**ERGIC1, Uncharacterized protein, Gallus gallus**

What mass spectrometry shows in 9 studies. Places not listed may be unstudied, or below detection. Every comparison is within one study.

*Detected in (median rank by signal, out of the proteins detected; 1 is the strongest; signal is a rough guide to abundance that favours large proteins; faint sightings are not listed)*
- embryonic fibroblasts	no. 390 of 2300 (1 study)
- bursa of Fabricius (Gallus gallus with Reticuloendotheliosis virus)	no. 670 of 5600 (1 study)
- brain	no. 750 of 6300 (1 study)
- chondrogenic micromass culture	no. 740 of 5900 (1 study)
- DT40 cells	no. 790 of 5100 (2 studies, 420 to 1200)
- liver	no. 1300 of 5300 (1 study)
- midbrain	no. 2000 of 5800 (1 study)

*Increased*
- day 15 vs day 1 of chondrogenic culture, in chondrogenic micromass cultures from chicken embryonic limb bud chondroprogenitor cells: 2.9× (n=3)
- day 6 vs day 1 of chondrogenic culture, in chondrogenic micromass cultures from chicken embryonic limb bud chondroprogenitor cells: 2.1× (n=3)

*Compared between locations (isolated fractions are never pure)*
- migrasomes (collagen) vs cell body, in Gallus gallus embryo cells: 4.6× higher (n=3)
- migrasomes (trypsin) vs cell body, in Gallus gallus embryo cells: 3.3× higher (n=2)